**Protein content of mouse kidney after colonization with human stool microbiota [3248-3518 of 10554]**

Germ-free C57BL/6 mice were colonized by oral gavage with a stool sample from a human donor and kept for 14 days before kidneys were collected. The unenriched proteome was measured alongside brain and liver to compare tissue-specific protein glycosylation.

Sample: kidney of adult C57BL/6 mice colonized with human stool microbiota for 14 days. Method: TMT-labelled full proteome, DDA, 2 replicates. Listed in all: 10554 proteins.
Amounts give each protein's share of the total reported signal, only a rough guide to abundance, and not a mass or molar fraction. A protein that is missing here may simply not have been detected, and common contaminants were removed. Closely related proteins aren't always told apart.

Disintegrin and metalloproteinase domain-containing protein 22 (Adam22)	36 ppm
Ubiquitin-protein ligase E3C (Ube3c)	36 ppm
Cleavage stimulation factor subunit 3 (Cstf3)	36 ppm
Proteasome subunit beta type-4 (Psmb4)	36 ppm
Zinc finger protein 22 (Znf22)	36 ppm
Growth arrest-specific protein 7 (Gas7)	36 ppm
Zinc finger protein 512 (Znf512)	36 ppm
IQ motif and SEC7 domain-containing protein 3 (Iqsec3)	36 ppm
Methionine-R-sulfoxide reductase B2, mitochondrial (Msrb2)	36 ppm
Periostin (Postn)	36 ppm
Uncharacterized aarF domain-containing protein kinase 5 (Adck5)	36 ppm
BCL2/adenovirus E1B 19 kDa protein-interacting protein 3 (Bnip3)	36 ppm
Guanine nucleotide-binding protein G(i) subunit alpha-1 (Gnai1)	36 ppm
SWI/SNF-related matrix-associated actin-dependent regulator of chromatin subfamily A member 4 (Smarca4)	36 ppm
TIP41-like protein (Tiprl)	36 ppm
Protein FAM162A (Fam162a)	36 ppm
BAR/IMD domain-containing adapter protein 2-like 1 (Baiap2l1)	36 ppm
Sphingosine-1-phosphate phosphatase 1 (Sgpp1)	36 ppm
DnaJ homolog subfamily C member 12 (Dnajc12)	36 ppm
Histone H3 (H3f4)	36 ppm
Choline/ethanolamine kinase (Chkb)	36 ppm
Nexilin (Nexn)	36 ppm
Calsyntenin-1 (Clstn1)	36 ppm
Lysosome membrane protein 2 (Scarb2)	36 ppm
Sec24-related gene family, member B (S. cerevisiae) (Sec24b)	36 ppm
SRSF protein kinase 2 (Srpk2)	36 ppm
Tyrosine-protein phosphatase non-receptor type 9 (Ptpn9)	36 ppm
17-beta-hydroxysteroid dehydrogenase 13 (Hsd17b13)	36 ppm
Glutathione S-transferase Mu 3 (Gstm3)	36 ppm
SH2/SH3 adapter protein Nck1 (Nck1)	36 ppm
ADP-ribose glycohydrolase OARD1 (Oard1)	36 ppm
Developmentally-regulated GTP-binding protein 1 (Drg1)	36 ppm
UBX domain-containing protein 7 (Ubxn7)	36 ppm
Protein enabled homolog (Enah)	36 ppm
BolA-like protein 1 (Bola1)	35 ppm
Phosphatidylinositol-glycan-specific phospholipase D (Gpld1)	35 ppm
Peptidyl-prolyl cis-trans isomerase FKBP9 (Fkbp9)	35 ppm
Protein wntless homolog (Wls)	35 ppm
FAS-associated factor 1 (Faf1)	35 ppm
Heterogeneous nuclear ribonucleoprotein H3 (Hnrnph3)	35 ppm
Carboxypeptidase N subunit 2 (Cpn2)	35 ppm
Vesicle-associated membrane protein 8 (Vamp8)	35 ppm
APC membrane recruitment protein 2 (Amer2)	35 ppm
Lipase maturation factor 2 (Lmf2)	35 ppm
RAB7A-interacting MON1-CCZ1 complex subunit 1 (Rimoc1)	35 ppm
Anaphase-promoting complex subunit 1 (Anapc1)	35 ppm
Large ribosomal subunit protein mL39 (Mrpl39)	35 ppm
Adenylate cyclase type 9 (Adcy9)	35 ppm
Phosphatidylglycerophosphatase and protein-tyrosine phosphatase 1 (Ptpmt1)	35 ppm
ADP-ribosylation factor-like protein 2 (Arl2)	35 ppm
Protein Shroom2 (Shroom2)	35 ppm
Protein mago nashi homolog (Magoh)	35 ppm
Transmembrane protein 135 (Tmem135)	35 ppm
Conserved oligomeric Golgi complex subunit 4 (Cog4)	35 ppm
Plexin-A1 (Plxna1)	35 ppm
SRA stem-loop-interacting RNA-binding protein, mitochondrial (Slirp)	35 ppm
Riboflavin kinase (Rfk)	35 ppm
Polymeric immunoglobulin receptor (Pigr)	35 ppm
Serine/threonine-protein kinase 4 (Stk4)	35 ppm
Pumilio homolog 1 (Pum1)	35 ppm
RING finger protein 214 (Rnf214)	35 ppm
HCLS1-binding protein 3 (Hs1bp3)	35 ppm
1-phosphatidylinositol 4,5-bisphosphate phosphodiesterase delta-1 (Plcd1)	35 ppm
Exopolyphosphatase PRUNE1 (Prune1)	35 ppm
Solute carrier family 25 member 35 (Slc25a35)	35 ppm
Adenylyltransferase and sulfurtransferase MOCS3 (Mocs3)	35 ppm
RNA-binding protein 28 (Rbm28)	35 ppm
KN motif and ankyrin repeat domains 1 (Kank1)	35 ppm
Ubiquitin carboxyl-terminal hydrolase 39 (Usp39)	35 ppm
Activity-dependent neuroprotector homeobox protein (Adnp)	35 ppm
DNA repair nuclease/redox regulator APEX1 (Apex1)	35 ppm
KH domain-containing RNA-binding protein QKI (Qki)	35 ppm
MYG1 exonuclease (Myg1)	35 ppm
CTP synthase 2 (Ctps2)	35 ppm
Vacuolar protein sorting-associated protein 28 homolog (Vps28)	35 ppm
Replication protein A 70 kDa DNA-binding subunit (Rpa1)	35 ppm
Fermitin family homolog 3 (Fermt3)	35 ppm
Chromatin target of PRMT1 protein (Chtop)	35 ppm
Peptidyl-prolyl cis-trans isomerase FKBP1A (Fkbp1a)	35 ppm
Serine/threonine-protein kinase 25 (Stk25)	35 ppm
Guanine nucleotide-binding protein-like 3 (Gnl3)	35 ppm
Nipped-B-like protein (Nipbl)	35 ppm
DENN domain-containing protein 10 (Dennd10)	35 ppm
Calpain-5 (Capn5)	35 ppm
Kelch domain-containing protein 4 (Klhdc4)	35 ppm
Ras association (RalGDS/AF-6) and pleckstrin homology domains 1 (Raph1)	35 ppm
Peflin (Pef1)	35 ppm
ArfGAP with dual PH domains 1 (Adap1)	35 ppm
Clarin-3 (Clrn3)	35 ppm
ATP-dependent RNA helicase DDX3Y (Ddx3y)	35 ppm
Cortactin-binding protein 2 (Cttnbp2)	35 ppm
Serine/arginine-rich splicing factor 10 (Srsf10)	35 ppm
Trafficking protein particle complex subunit 5 (Trappc5)	35 ppm
Death-inducer obliterator 1 (Dido1)	35 ppm
Guanylate cyclase soluble subunit alpha-1 (Gucy1a1)	34 ppm
Large ribosomal subunit protein uL30m (Mrpl30)	34 ppm
Mitogen-activated protein kinase kinase kinase 4 (Map3k4)	34 ppm
KIF-binding protein (Kifbp)	34 ppm
Hippocalcin-like protein 1 (Hpcal1)	34 ppm
Disintegrin and metalloproteinase domain-containing protein 17 (Adam17)	34 ppm
Peroxynitrite isomerase THAP4 (Thap4)	34 ppm
AP-1 complex subunit sigma-1A (Ap1s1)	34 ppm
Ankyrin repeat and MYND domain-containing protein 2 (Ankmy2)	34 ppm
Tyrosine-protein kinase Mer (Mertk)	34 ppm
Vesicle transport protein USE1 (Use1)	34 ppm
UDP-N-acetylglucosamine transporter (Slc35a3)	34 ppm
NADH dehydrogenase [ubiquinone] 1 beta subcomplex subunit 3 (Ndufb3)	34 ppm
Arginyl-tRNA--protein transferase 1 (Ate1)	34 ppm
LRAT domain-containing 1 (Lratd2)	34 ppm
Glutamate receptor ionotropic, NMDA 1 (Grin1)	34 ppm
Nuclear receptor coactivator 5 (Ncoa5)	34 ppm
DnaJ homolog subfamily C member 10 (Dnajc10)	34 ppm
Elongator complex protein 3 (Elp3)	34 ppm
Vacuolar-sorting protein SNF8 (Snf8)	34 ppm
Long-chain fatty acid transport protein 1 (Slc27a1)	34 ppm
Inositol hexakisphosphate and diphosphoinositol-pentakisphosphate kinase 2 (Ppip5k2)	34 ppm
Protein polybromo-1 (Pbrm1)	34 ppm
Transducin beta-like protein 2 (Tbl2)	34 ppm
SNF-related serine/threonine-protein kinase (Snrk)	34 ppm
FHF complex subunit HOOK-interacting protein 1B (Fhip1b)	34 ppm
Galactose-1-phosphate uridylyltransferase (Galt)	34 ppm
Mitochondrial chaperone BCS1 (Bcs1l)	34 ppm
Alpha-(1,6)-fucosyltransferase (Fut8)	34 ppm
DnaJ homolog subfamily A member 4 (Dnaja4)	34 ppm
Kinesin light chain 2 (Klc2)	34 ppm
AMP deaminase 3 (Ampd3)	34 ppm
THO complex subunit 7 homolog (Thoc7)	34 ppm
SH3 domain-containing kinase-binding protein 1 (Sh3kbp1)	34 ppm
Sphingomyelin phosphodiesterase 4 (Smpd4)	34 ppm
Late secretory pathway protein AVL9 homolog (Avl9)	34 ppm
Uncharacterized protein KIAA0513 (Kiaa0513)	34 ppm
Large ribosomal subunit protein bL21m (Mrpl21)	34 ppm
Large ribosomal subunit protein mL66 (Mrps18a)	34 ppm
Serine/threonine-protein kinase A-Raf (Araf)	34 ppm
Arf-GAP with Rho-GAP domain, ANK repeat and PH domain-containing protein 1 (Arap1)	34 ppm
Mitochondrial import receptor subunit TOM20 homolog (Tomm20)	34 ppm
Opioid growth factor receptor (Ogfr)	34 ppm
RAC-alpha serine/threonine-protein kinase (Akt1)	34 ppm
ATPase WRNIP1 (Wrnip1)	34 ppm
WD repeat-containing protein 91 (Wdr91)	34 ppm
Cytochrome P450 (Cyp2d22)	34 ppm
Striatin-4 (Strn4)	34 ppm
Protein S100-A9 (S100a9)	34 ppm
Proteasome inhibitor PI31 subunit (Psmf1)	34 ppm
Carboxypeptidase M (Cpm)	34 ppm
Ubiquitin carboxyl-terminal hydrolase MINDY-1 (Mindy1)	34 ppm
Chromodomain-helicase-DNA-binding protein 2 (Chd2)	34 ppm
Protein argonaute-1 (Ago1)	34 ppm
Iron-responsive element-binding protein 2 (Ireb2)	34 ppm
E3 ubiquitin-protein ligase CHIP (Stub1)	34 ppm
NCK-interacting protein with SH3 domain (Nckipsd)	34 ppm
Cysteine-rich protein 2 (Crip2)	34 ppm
Elongator complex protein 2 (Elp2)	34 ppm
Growth hormone-inducible transmembrane protein (Ghitm)	34 ppm
Large ribosomal subunit protein bL19m (Mrpl19)	34 ppm
Eukaryotic translation initiation factor 1 (Eif1)	34 ppm
Cohesin subunit SA-1 (Stag1)	34 ppm
Ankyrin repeat and SAM domain-containing protein 1A (Anks1a)	34 ppm
Alpha-1,3/1,6-mannosyltransferase ALG2 (Alg2)	34 ppm
Ubiquilin-1 (Ubqln1)	34 ppm
DENN domain-containing protein 1A (Dennd1a)	34 ppm
OTU domain-containing protein 7B (Otud7b)	34 ppm
Small nuclear ribonucleoprotein G (Snrpg)	34 ppm
Nondiscriminating glutamyl-tRNA synthetase EARS2, mitochondrial (Ears2)	34 ppm
Ubiquitin carboxyl-terminal hydrolase 2 (Usp2)	33 ppm
Sodium/potassium-transporting ATPase subunit beta-3 (Atp1b3)	33 ppm
TP53-binding protein 1 (Tp53bp1)	33 ppm
Presenilin-associated rhomboid-like protein, mitochondrial (Parl)	33 ppm
Ras-related protein Rab-43 (Rab43)	33 ppm
Autophagy-related protein 2 homolog B (Atg2b)	33 ppm
Polypeptide N-acetylgalactosaminyltransferase 1 (Galnt1)	33 ppm
Cytosolic iron-sulfur assembly component 3 (Ciao3)	33 ppm
Dual specificity calcium/calmodulin-dependent 3',5'-cyclic nucleotide phosphodiesterase 1A (Pde1a)	33 ppm
Striatin-3 (Strn3)	33 ppm
Delta-1-pyrroline-5-carboxylate synthase (Aldh18a1)	33 ppm
Transformation/transcription domain-associated protein (Trrap)	33 ppm
Mth938 domain-containing protein (Aamdc)	33 ppm
Kinesin-like protein KIF16B (Kif16b)	33 ppm
Coenzyme Q10A (Coq10a)	33 ppm
Protein EFR3 homolog B (Efr3b)	33 ppm
RalA-binding protein 1 (Ralbp1)	33 ppm
Guanine nucleotide-binding protein G(i) subunit alpha-3 (Gnai3)	33 ppm
NudC domain-containing protein 3 (Nudcd3)	33 ppm
Cadherin-5 (Cdh5)	33 ppm
Ubiquitin carboxyl-terminal hydrolase 16 (Usp16)	33 ppm
Serine/threonine-protein phosphatase 6 regulatory subunit 1 (Ppp6r1)	33 ppm
Zinc finger protein ZPR1 (Zpr1)	33 ppm
Transcriptional repressor p66-beta (Gatad2b)	33 ppm
Major urinary protein 3 (Mup3)	33 ppm
Serine/threonine-protein kinase BRSK2 (Brsk2)	33 ppm
Rap1 GTPase-activating protein 1 (Rap1gap)	33 ppm
Tryptophan 2,3-dioxygenase (Tdo2)	33 ppm
Cyclin-Y (Ccny)	33 ppm
Microtubule-associated serine/threonine-protein kinase 1 (Mast1)	33 ppm
Protein O-glucosyltransferase 1 (Poglut1)	33 ppm
Actin-binding LIM protein 3 (Ablim3)	33 ppm
Serine/threonine-protein phosphatase 6 regulatory ankyrin repeat subunit B (Ankrd44)	33 ppm
2-amino-3-carboxymuconate-6-semialdehyde decarboxylase (Acmsd)	33 ppm
Solute carrier family 15 member 2 (Slc15a2)	33 ppm
Damage-control phosphatase ARMT1 (Armt1)	33 ppm
Multifunctional methyltransferase subunit TRM112-like protein (Trmt112)	33 ppm
Phosphatidate phosphatase LPIN1 (Lpin1)	33 ppm
RNA-binding protein 15 (Rbm15)	33 ppm
Ubiquitin-conjugating enzyme E2 K (Ube2k)	33 ppm
Peroxisomal membrane protein 11C (Pex11g)	33 ppm
Plakophilin-2 (Pkp2)	33 ppm
NEDD8-activating enzyme E1 regulatory subunit (Nae1)	33 ppm
Nuclear pore complex protein Nup88 (Nup88)	33 ppm
Nuclear receptor corepressor 2 (Ncor2)	33 ppm
Nucleoporin SEH1 (Seh1l)	33 ppm
MOB kinase activator 1B (Mob1b)	33 ppm
Ubiquitin-like modifier-activating enzyme 5 (Uba5)	33 ppm
Trans-L-3-hydroxyproline dehydratase (L3hypdh)	33 ppm
Protein mono-ADP-ribosyltransferase PARP4 (Parp4)	33 ppm
Ig kappa chain V-II region 26-10 (P01631)	33 ppm
Extracellular matrix protein 1 (Ecm1)	33 ppm
ER membrane protein complex subunit 2 (Emc2)	33 ppm
Coagulation factor XIII A chain (F13a1)	33 ppm
Solute carrier family 26 member 6 (Slc26a6)	33 ppm
Small ribosomal subunit protein mS26 (Mrps26)	33 ppm
Histone-arginine methyltransferase CARM1 (Carm1)	33 ppm
Arf-GAP domain and FG repeat-containing protein 2 (Agfg2)	33 ppm
Kynurenine formamidase (Afmid)	32 ppm
Surfeit locus protein 4 (Surf4)	32 ppm
Calcium/calmodulin-dependent protein kinase type 1D (Camk1d)	32 ppm
DnaJ homolog subfamily C member 16 (Dnajc16)	32 ppm
Endoglin (Eng)	32 ppm
Rho GTPase-activating protein 42 (Arhgap42)	32 ppm
Ras-related GTP-binding protein C (Rragc)	32 ppm
TBC1 domain family member 8B (Tbc1d8b)	32 ppm
SPRY domain-containing protein 4 (Spryd4)	32 ppm
Platelet endothelial cell adhesion molecule (Pecam1)	32 ppm
Splicing regulator ARVCF (Arvcf)	32 ppm
E3 ubiquitin-protein ligase RNF114 (Rnf114)	32 ppm
Striatin-interacting protein 1 (Strip1)	32 ppm
Phosphoribosyl pyrophosphate synthase-associated protein 2 (Prpsap2)	32 ppm
Protein amnionless (Amn)	32 ppm
Non-histone chromosomal protein HMG-14 (Hmgn1)	32 ppm
Golgin subfamily A member 1 (Golga1)	32 ppm
Annexin A13 (Anxa13)	32 ppm
Ubiquitin-conjugating enzyme E2 Z (Ube2z)	32 ppm
Membrane-associated progesterone receptor component 2 (Pgrmc2)	32 ppm
WD repeat and FYVE domain-containing protein 1 (Wdfy1)	32 ppm
C2 domain-containing protein 2 (C2cd2)	32 ppm
SWI/SNF-related matrix-associated actin-dependent regulator of chromatin subfamily E member 1 (Smarce1)	32 ppm
Sorting nexin-17 (Snx17)	32 ppm
Thymidylate kinase (Dtymk)	32 ppm
Ras-interacting protein 1 (Rasip1)	32 ppm
Acidic leucine-rich nuclear phosphoprotein 32 family member B (Anp32b)	32 ppm
RRP12-like protein (Rrp12)	32 ppm
Dedicator of cytokinesis protein 3 (Dock3)	32 ppm
E3 ubiquitin-protein ligase UBR2 (Ubr2)	32 ppm
Pleckstrin homology domain-containing family G member 3 (Plekhg3)	32 ppm
Phosphatidylinositol 5-phosphate 4-kinase type-2 beta (Pip4k2b)	32 ppm
Galectin-3 (Lgals3)	32 ppm
Ribonucleoside-diphosphate reductase large subunit (Rrm1)	32 ppm
Mannose-1-phosphate guanylyltransferase regulatory subunit alpha (Gmppa)	32 ppm
Protein mono-ADP-ribosyltransferase PARP3 (Parp3)	32 ppm
Mitochondrial import inner membrane translocase subunit Tim17-B (Timm17b)	32 ppm
Palmitoyltransferase ZDHHC5 (Zdhhc5)	32 ppm
Autophagy-related protein 16-1 (Atg16l1)	32 ppm
Disabled homolog 2-interacting protein (Dab2ip)	32 ppm
BRO1 domain-containing protein BROX (Brox)	32 ppm
Mitochondrial inner membrane protein Mpv17 (Mpv17)	32 ppm
Ubiquitin carboxyl-terminal hydrolase 25 (Usp25)	32 ppm
Ubiquitin-like modifier-activating enzyme 7 (Uba7)	32 ppm
Coronin-2A (Coro2a)	32 ppm
Stomatin (Stom)	32 ppm
Unconventional myosin-X (Myo10)	32 ppm
Phosphatidylserine decarboxylase proenzyme, mitochondrial (Pisd)	32 ppm
Dystrobrevin alpha (Dtna)	32 ppm